# let-70 – Ubiquitin-conjugating enzyme E2 2, Caenorhabditis elegans [P35129]

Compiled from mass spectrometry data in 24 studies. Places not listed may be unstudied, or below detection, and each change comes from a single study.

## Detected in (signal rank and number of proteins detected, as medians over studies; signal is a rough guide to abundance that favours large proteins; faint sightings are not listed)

- embryo; no. 360 of 1900 (1 study)
- whole body; no. 610 of 4900 (6 studies, 150 to 1100)
- larva; no. 680 of 3300 (1 study)
- dauer larva; no. 710 of 3100 (1 study)
- young adult; no. 910 of 4900 (3 studies, 690 to 1900)
- whole animal; no. 1000 of 4700 (4 studies, 780 to 1900)
- adult worm; no. 750 of 2100 (1 study)
- whole organism; no. 1000 of 3800 (5 studies, 330 to 1200)
- L4 larva; no. 860 of 1700 (1 study)
- gonad; no. 1400 of 2700 (1 study)

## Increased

- adult day 5 vs adult day 1 — single whole adult Caenorhabditis elegans worms — 1.7-fold (n=11)
- day 5 vs day 1 of adulthood, wild type — whole adult C. elegans worms — 1.7-fold (n=4)

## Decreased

- adult day 10 vs adult day 1 — single whole adult Caenorhabditis elegans worms — 1.6-fold (n=10)
- adult day 10 vs adult day 5 — single whole adult Caenorhabditis elegans worms — 2.8-fold (n=10)

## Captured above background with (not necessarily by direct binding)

- UFD-3 TurboID pull-down vs no TurboID control — streptavidin pull-downs from Caenorhabditis elegans worms — 4.8-fold (n=3)
- Sip1 pull-down vs pre-immune serum control, at 37 °C — antiserum co-immunoprecipitations from lysate of mixed-stage Caenorhabditis elegans worms — quantified only in Sip1 37 °C (n=3)
- Hsp16.2 pull-down vs pre-immune serum control, at 37 °C — antiserum co-immunoprecipitations from lysate of mixed-stage Caenorhabditis elegans worms — quantified only in Hsp16.2 37 °C (n=3)

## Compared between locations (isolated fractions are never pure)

- gonad vs intestine — Caenorhabditis elegans — 3.6-fold higher (n=3)